**SM 17:1;O2/16:0**

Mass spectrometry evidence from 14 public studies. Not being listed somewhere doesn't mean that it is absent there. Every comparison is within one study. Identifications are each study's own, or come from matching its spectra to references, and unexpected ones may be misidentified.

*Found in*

blood plasma (Mus musculus) | 4 studies
liver (Mus musculus) | 2 studies
skeletal muscle (Danio rerio) | 1 study
feces (Homo sapiens) | 1 study
blood plasma (Homo sapiens) | 1 study
U2OS cells (Homo sapiens) | 1 study
HT-1080 cells (Homo sapiens) | 1 study
ear skin (Mus musculus) | 1 study
eye (Mus musculus) | 1 study
kidney (Mus musculus) | 1 study
small intestine (Mus musculus) | 1 study
heart (Mus musculus) | 1 study
heart ventricle (Mus musculus) | 1 study
brain (Mus musculus) | 1 study

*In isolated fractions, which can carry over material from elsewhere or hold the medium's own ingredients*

skeletal muscle, mitochondria (Homo sapiens) | 1 study
kidney cortex, mitochondria (Rattus norvegicus) | 1 study

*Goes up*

swim training (4 weeks) vs non-swimming, in blood plasma of adult male FVB/N mice: 1.7× (n=6)

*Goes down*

alkylglycerol diet vs standard chow, in dilated cardiomyopathy, in blood plasma of 26-week-old female mice: 1.8× (n=7)
alkylglycerol diet vs standard chow, in non-transgenic mice, in blood plasma of 26-week-old female mice: 1.9× (n=11)
age 2 months vs birth, in feces of infants and young children: 3.5× (n=40)